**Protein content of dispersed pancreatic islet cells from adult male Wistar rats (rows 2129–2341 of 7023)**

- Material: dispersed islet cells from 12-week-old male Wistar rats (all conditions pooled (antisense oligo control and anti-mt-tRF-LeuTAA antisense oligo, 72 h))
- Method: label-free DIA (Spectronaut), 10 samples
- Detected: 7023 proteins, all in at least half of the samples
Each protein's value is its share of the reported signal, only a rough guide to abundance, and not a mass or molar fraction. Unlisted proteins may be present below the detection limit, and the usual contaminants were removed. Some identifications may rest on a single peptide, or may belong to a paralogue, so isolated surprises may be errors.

gene	protein	share (ppm)
Cops5	COP9 signalosome subunit 5	58
Sltm	RCG56631, isoform CRA_d	58
Pycr3	Pyrroline-5-carboxylate reductase 3	58
Ppp2r2a	Serine/threonine-protein phosphatase 2A 55 kDa regulatory subunit B alpha isoform	58
Mrpl12	Mitochondrial ribosomal protein L12	58
Itsn2	Intersectin 2	58
Psmf1	Proteasome inhibitor PI31 subunit	58
Ctps2	CTP synthase 2	58
Atp5f1e	ATP synthase F(1) complex subunit epsilon, mitochondrial	58
Adar	Double-stranded RNA-specific adenosine deaminase	58
Ccdc90b	Coiled-coil domain-containing protein 90B, mitochondrial	58
Fbxl15	F-box/LRR-repeat protein 15	58
Cul4b	Cullin 4B	58
Tomm34	Mitochondrial import receptor subunit TOM34	58
Rbm4	RCG48334, isoform CRA_b	58
Gtf2f2	General transcription factor IIF subunit 2	58
Rad50	DNA repair protein RAD50	58
Npy	Pro-neuropeptide Y	58
Araf	Serine/threonine-protein kinase A-Raf	58
Atp8a1	Phospholipid-transporting ATPase	58
Xrcc6	ATP-dependent DNA helicase 2 subunit 1	58
Rexo2	Oligoribonuclease, mitochondrial	58
Dhx29	ATP-dependent RNA helicase DHX29	57
Supt5h	Transcription elongation factor SPT5	57
Mcts1	Malignant T-cell-amplified sequence 1	57
Stx6	Syntaxin-6	57
Armc10	Armadillo repeat-containing protein 10	57
Ngly1	Peptide-N(4)-(N-acetyl-beta-glucosaminyl)asparagine amidase	57
Trim25	Tripartite motif-containing 25	57
Uqcrh	Cytochrome b-c1 complex subunit 6, mitochondrial	57
Prepl	Prolyl endopeptidase-like	57
Rtca	RNA 3'-terminal phosphate cyclase	57
Uckl1	Uridine-cytidine kinase	57
Galk2	N-acetylgalactosamine kinase	57
Arhgef7	Rho guanine nucleotide exchange factor 7	57
Fam114a2	Family with sequence similarity 114, member A2	57
Ap3m1	AP-3 complex subunit mu-1	57
Idua	Alpha-L-iduronidase	57
Gca	Grancalcin	57
Sarm1	NAD(+) hydrolase SARM1	57
Gar1	H/ACA ribonucleoprotein complex subunit 1	57
Osgep	tRNA N6-adenosine threonylcarbamoyltransferase	57
Prkra	Interferon-inducible double-stranded RNA-dependent protein kinase activator A	57
Gpx1	Glutathione peroxidase 1	57
Mfn2	Mitofusin-2	57
S100a6	Protein S100-A6	57
Sub1	Activated RNA polymerase II transcriptional coactivator p15	56
Pick1	PRKCA-binding protein	56
Rps24	Small ribosomal subunit protein eS24	56
Rbm47	RNA-binding protein 47	56
Nup214	Nucleoporin 214	56
Cdipt	CDP-diacylglycerol--inositol 3-phosphatidyltransferase	56
Pkp3	Plakophilin 3	56
Nt5c2	Cytosolic purine 5'-nucleotidase	56
Gde1	Glycerophosphodiester phosphodiesterase 1	56
Pfdn4	Prefoldin subunit 4	56
Tsr2	Pre-rRNA-processing protein TSR2 homolog	56
Vps25	Vacuolar protein-sorting-associated protein 25	56
Fermt2	Fermitin family member 2	56
Rnmt	mRNA cap guanine-N(7) methyltransferase	56
Cers2	Ceramide synthase 2	56
Stx12	Syntaxin-12	56
Ttc39b	Tetratricopeptide repeat protein 39B	56
Nt5dc3	5'-nucleotidase domain-containing 3	56
Snrpd3	Small nuclear ribonucleoprotein Sm D3	56
Cc2d1a	Coiled-coil and C2 domain-containing protein 1A	56
Vps11	Vacuolar protein sorting-associated protein 11 homolog	56
Csnk2a2	Casein kinase 2 alpha 2	55
Dop1b	DOP1 leucine zipper-like protein B	55
Acaca	Acetyl-CoA carboxylase 1	55
Rasa4	RAS p21 protein activator 4	55
Dnajb9	DnaJ homolog subfamily B member 9	55
C2cd2l	C2CD2-like	55
Ppfia1	PTPRF-interacting protein alpha 1	55
Ddx58	DEAD (Asp-Glu-Ala-Asp) box polypeptide 58 (Predicted)	55
Zbtb8os	Protein archease	55
Mtx3	Metaxin	55
Hnrnph3	Heterogeneous nuclear ribonucleoprotein H3 (2H9) (Predicted), isoform CRA_c	55
Bub3	BUB3 mitotic checkpoint protein	55
Pds5b	Sister chromatid cohesion protein PDS5 homolog B	55
Akap12	A-kinase anchor protein 12	55
Rps27l	Small ribosomal subunit protein eS27-like	55
Gpd1	Glycerol-3-phosphate dehydrogenase [NAD(+)], cytoplasmic	55
Cpsf1	Cleavage and polyadenylation-specific factor 1	55
Timm10	Mitochondrial import inner membrane translocase subunit Tim10	55
Ptrh2	Aminoacyl-tRNA hydrolase	55
Ube4a	Ubiquitin conjugation factor E4 A	55
Thtpa	Thiamine-triphosphatase	55
Camlg	Guided entry of tail-anchored proteins factor CAMLG	55
Rbbp9	Serine hydrolase RBBP9	55
Mlycd	Malonyl-CoA decarboxylase, mitochondrial	55
Inpp1	Inositol polyphosphate-1-phosphatase	55
Zfp207	RCG33491, isoform CRA_b	55
Man2a2	Alpha-mannosidase	55
Spr	Sepiapterin reductase	55
Slc7a5	Large neutral amino acids transporter small subunit 1	55
Eif2a	Eukaryotic translation initiation factor 2A	54
Mrps34	Mitochondrial ribosomal protein S34	54
Cryl1	Lambda-crystallin homolog	54
Abraxas2	Abraxas 2, BRISC complex subunit	54
Serpina1	Alpha-1-antiproteinase	54
Zdhhc13	Palmitoyltransferase	54
L2hgdh	L-2-hydroxyglutarate dehydrogenase	54
Atp5if1	ATPase inhibitor, mitochondrial	54
Tor1b	Torsin	54
Bag2	BAG cochaperone 2	54
Sept6	Septin 6	54
Fech	Ferrochelatase	54
Vcpip1	Deubiquitinating protein VCPIP1	54
Stc1	Stanniocalcin-1	54
Nudt10	Nudix hydrolase 11	54
Cdk11b	Cyclin-dependent kinase 11B	54
Ctps1	CTP synthase	53
Tsfm	Elongation factor Ts, mitochondrial	53
Ifi35	Interferon-induced protein 35	53
Emc2	ER membrane protein complex subunit 2	53
Ddrgk1	DDRGK domain-containing protein 1	53
Cbx3	Chromobox 3	53
Vps26a	Vacuolar protein sorting-associated protein 26A	53
Bola2	BolA family member 2	53
Dsg2	Desmoglein 2	53
Acox1	Peroxisomal acyl-coenzyme A oxidase 1	53
Ilk	Scaffold protein ILK	53
Shroom3	Shroom family member 3	53
Nptn	Neuroplastin	53
Esrp1	Epithelial splicing regulatory protein 1	53
Epb41	Protein 4.1	53
Vps33a	Vacuolar protein sorting-associated protein 33A	53
Slmap	Sarcolemmal membrane-associated protein	53
Pnn	Pinin	53
Rhog	Ras homolog family member G	53
Ica1	Islet cell autoantigen 1	53
Pecr	Peroxisomal trans-2-enoyl-CoA reductase	53
Cops7a	COP9 signalosome subunit 7A	53
Ybx1	Y-box-binding protein 1	52
Smarce1	SWI/SNF-related matrix-associated actin-dependent regulator of chromatin subfamily E member 1	52
Tmod2	Tropomodulin-2	52
Cmtr1	Cap-specific mRNA (nucleoside-2'-O-)-methyltransferase 1	52
Mib1	RING-type E3 ubiquitin transferase	52
Gtpbp4	Nucleolar GTP-binding protein 1	52
Camk2d	Calcium/calmodulin-dependent protein kinase type II subunit delta	52
Txlna	Taxilin alpha	52
Atp6v1d	V-type proton ATPase subunit D	52
Rpia	Ribose-5-phosphate isomerase	52
Nfu1	NFU1 iron-sulfur cluster scaffold homolog, mitochondrial	52
Asph	Aspartate-beta-hydroxylase	52
Wasl	Actin nucleation-promoting factor WASL	52
Pcna	Proliferating cell nuclear antigen	52
Stx5	Syntaxin-5	52
Gmfb	Glia maturation factor beta	52
Irf2bp1	Interferon regulatory factor 2 binding protein 1 (Predicted)	52
Deptor	DEP domain-containing MTOR-interacting protein	52
Mettl26	Methyltransferase-like 26	52
Gfm2	Ribosome-releasing factor 2, mitochondrial	52
Cst6	Cystatin E/M	51
Celf2	CUGBP Elav-like family member 2	51
Psmb9	Proteasome subunit beta	51
Klc4	Kinesin light chain 4	51
Farp1	FERM, ARHGEF and pleckstrin domain-containing protein 1	51
Nup88	Nuclear pore complex protein Nup88	51
Atp6v0c	V-type proton ATPase 16 kDa proteolipid subunit c	51
Rrp12	Ribosomal RNA-processing 12 homolog	51
Mtch1	Mitochondrial carrier 1	51
Rock2	Rho-associated protein kinase	51
Acss2	Propionate--CoA ligase	51
Lactb2	Endoribonuclease LACTB2	51
Ahcyl2	Adenosylhomocysteinase-like 2	51
D3ZTR5	Zinc finger BED-type containing 5	51
Cdc27	Cell division cycle protein 27 homolog	51
Mpi	Mannose-6-phosphate isomerase	51
Sez6l2	RCG40132, isoform CRA_a	51
Pdgfrl	Platelet-derived growth factor receptor-like protein	51
Dnajb1	DnaJ (Hsp40) homolog, subfamily B, member 1 (Predicted), isoform CRA_b	51
Phpt1	14 kDa phosphohistidine phosphatase	51
Grsf1	G-rich RNA sequence-binding factor 1	51
Prpf3	Pre-mRNA-splicing factor 3	51
Lsm8	U6 snRNA-associated Sm-like protein LSm8	51
Arhgap17	Rho GTPase-activating protein 17	51
Ppl	Periplakin	51
Coa3	Cytochrome c oxidase assembly factor 3	51
Icam1	Intercellular adhesion molecule 1	51
Pdk3	Protein-serine/threonine kinase	50
Map2k4	Mitogen-activated protein kinase kinase 4	50
Ppox	Protoporphyrinogen oxidase	50
Dmxl1	Dmx-like 1	50
Ppm1a	Protein phosphatase 1A	50
Nudt19	Acyl-coenzyme A diphosphatase NUDT19	50
Timm44	Mitochondrial import inner membrane translocase subunit TIM44	50
Il1r1	Interleukin-1 receptor type 1	50
Dguok	Deoxyguanosine kinase	50
Sumo1	Small ubiquitin-related modifier 1	50
Larp4b	La ribonucleoprotein 4B	50
Yipf4	Protein YIPF4	50
Bcl2l13	BCL2-like 13	50
Srsf10	FUS interacting protein (Serine-arginine rich) 1	50
Tmem126a	Transmembrane protein 126A	50
Bpnt1	3'(2'),5'-bisphosphate nucleotidase 1	50
Kpna6	Importin subunit alpha	50
Ctsf	Cathepsin F	50
Mfge8	Lactadherin	50
Smu1	WD40 repeat-containing protein SMU1	50
Ppp1r21	Coiled-coil domain-containing protein 128	50
Abcb8	Mitochondrial potassium channel ATP-binding subunit	50
Wdr77	Methylosome protein WDR77	50
Atp2c1	Calcium-transporting ATPase type 2C member 1	50
Csrp1	Cysteine and glycine-rich protein 1	50
Nbeal2	Neurobeachin-like 2	50
Eif4h	Eukaryotic translation initiation factor 4H	50
Ostf1	Osteoclast-stimulating factor 1	50
Exoc5	Exocyst complex component 5	50
Lamtor5	Late endosomal/lysosomal adaptor and MAPK and MTOR activator 5	50
Dpf2	D4, zinc and double PHD fingers family 2 (Predicted)	49
Msi2	Musashi RNA-binding protein 2	49